F55F8.3 Periodic tryptophan protein 2 homolog in Caenorhabditis elegans

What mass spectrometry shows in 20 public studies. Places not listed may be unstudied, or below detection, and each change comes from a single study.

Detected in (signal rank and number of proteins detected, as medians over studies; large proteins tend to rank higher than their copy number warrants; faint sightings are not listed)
  young adult	no. 680 of 4900 (3 studies, 530 to 1300)
  gonad	no. 630 of 2500 (1 study)
  whole animal	no. 1700 of 5000 (3 studies, 1400 to 2100)
  whole organism	no. 1900 of 4500 (5 studies, 1400 to 3400)
  larva	no. 1700 of 3300 (1 study)
  whole body	no. 2200 of 5200 (5 studies, 2000 to 2900)
  L4 larva	no. 2500 of 6000 (1 study)
  gravid adult	no. 1900 of 3400 (1 study)

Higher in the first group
  L3 larvae (exiting dauer) vs dauer larvae — whole daf-2(e1370) mutant Caenorhabditis elegans larvae — 14x (n=3)
  ncl-1 RNAi vs control RNAi at adult day 2 — whole adult Caenorhabditis elegans worms fed E. coli HT115 — 2.1x (n=5)
  ncl-1 RNAi vs control RNAi at adult day 6 — whole adult Caenorhabditis elegans worms fed E. coli HT115 — 2.6x (n=5)
  ncl-1 RNAi vs control RNAi at adult day 12 — whole adult Caenorhabditis elegans worms fed E. coli HT115 — 3x (n=5)

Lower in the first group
  daf-2(e1370) vs wild type, both at day 15 of adulthood — whole adult C. elegans worms — 2.6x (n=4)
  adult day 12 vs adult day 2, both control RNAi — whole adult Caenorhabditis elegans worms fed E. coli HT115 — 1.9x (n=5)

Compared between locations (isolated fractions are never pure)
  gonad vs intestine, tissue pooled from five worms — Caenorhabditis elegans — 8.3x higher (n=4)